## HGH1, Protein HGH1, Saccharomyces cerevisiae

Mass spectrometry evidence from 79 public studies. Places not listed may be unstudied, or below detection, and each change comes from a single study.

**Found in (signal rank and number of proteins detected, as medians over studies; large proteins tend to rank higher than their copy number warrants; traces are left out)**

• cultured cells: rank 980 of 3200 (72 studies, middle half 780 to 1300)
• meiotic cells: rank 1400 of 2600 (1 study)
• colonies: rank 1400 of 2500 (1 study)

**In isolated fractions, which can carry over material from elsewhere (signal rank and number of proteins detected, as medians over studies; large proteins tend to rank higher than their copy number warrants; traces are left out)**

• cultured cells, cytosol: rank 200 of 2600 (1 study)
• cultured cells, 24,000 g pellet: rank 310 of 3400 (1 study)
• cultured cells, 12,000 g pellet: rank 340 of 3600 (1 study)
• cultured cells, 78,000 g pellet: rank 310 of 2800 (1 study)
• cultured cells, 1,000 g pellet: rank 390 of 3900 (1 study)
• cultured cells, 3,000 g pellet: rank 440 of 3900 (1 study)
• cultured cells, 6,000 g pellet: rank 450 of 4000 (1 study)
• cultured cells, ribosomes: rank 410 of 1900 (1 study)
• cultured cells, insoluble fraction: rank 810 of 2800 (1 study)
• cultured cells, soluble fraction: rank 800 of 2700 (1 study)
• cultured cells, chromatin: rank 1300 of 4600 (1 study)

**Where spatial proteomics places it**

• cytosol: yeast cells

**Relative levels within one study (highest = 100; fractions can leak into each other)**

• fractions of cultured cells: whole 100, crude membranes 60, carbonate-washed membranes 55, ER membranes, Rtn1 immunoisolation 36
• fractions of cultured cells: cytosol 100, 1,000 g pellet 47, 3,000 g pellet 46, 24,000 g pellet 40, down to 78,000 g pellet 32

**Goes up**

• 2 h recovery vs YPE growth, wild type [Saccharomyces cerevisiae cells]: 1.5-fold (n=3)

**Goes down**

• tunicamycin (4 h) vs untreated [wild-type Saccharomyces cerevisiae cells grown in SCD medium]: 1.9-fold (n=4)
• tunicamycin (4 h) vs untreated, in rpn4 deletion cells [wild-type Saccharomyces cerevisiae cells grown in SCD medium]: 1.5-fold (n=4)
• nitrogen limitation (C/N 30) vs carbon limitation [Saccharomyces cerevisiae chemostat cultures at dilution rate 0.2 per hour]: 1.5-fold (n=2)
• nitrogen limitation (C/N 50) vs carbon limitation [Saccharomyces cerevisiae chemostat cultures at dilution rate 0.2 per hour]: 1.8-fold (n=2)
• Hsf1 depletion with Msn2/Msn4 deletion vs wild type, at 42 °C for 60 min [Saccharomyces cerevisiae cells]: 4.5-fold (n=3)

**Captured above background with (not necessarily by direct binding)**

• GFP-Sgt1 pull-down vs GFP alone, at 30 °C [anti-GFP pull-downs from Saccharomyces cerevisiae cells expressing GFP or GFP-Sgt1]: 3-fold (n=4)
• GFP-Sgt1 pull-down vs GFP alone, after heat shock at 42 °C for 30 min [anti-GFP pull-downs from Saccharomyces cerevisiae cells expressing GFP or GFP-Sgt1]: 2.2-fold (n=4)

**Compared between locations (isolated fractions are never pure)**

• Elo3-isolated ER membranes vs whole cell lysate [Saccharomyces cerevisiae cells expressing Elo3 bait grown in SCD complete medium]: 1.5-fold lower (n=3)
• Rtn1-isolated ER membranes vs whole cell lysate [Saccharomyces cerevisiae cells expressing Rtn1 bait grown in SCD complete medium]: 1.5-fold lower (n=3)

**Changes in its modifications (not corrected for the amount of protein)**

• S378 phosphorylation (P48362): starvation vs exponential growth [Saccharomyces cerevisiae BY4741 cells]: 2-fold lower (n=2)